## Ixodes ricinus A0A0K8RI59 – putative translation initiation factor 5a

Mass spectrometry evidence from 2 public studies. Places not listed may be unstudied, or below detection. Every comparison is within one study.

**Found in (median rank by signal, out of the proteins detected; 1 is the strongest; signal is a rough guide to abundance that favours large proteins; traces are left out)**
• midgut; no. 150 of 930 (2 studies, 76 to 220)

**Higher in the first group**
• 4 days after detachment vs unfed — midgut of adult female Ixodes ricinus ticks — 2.2x (n=3)
• 6 days after detachment vs unfed — midgut of adult female Ixodes ricinus ticks — 1.9x (n=3)
• 11 days after detachment vs unfed — midgut of adult female Ixodes ricinus ticks — 1.8x (n=3)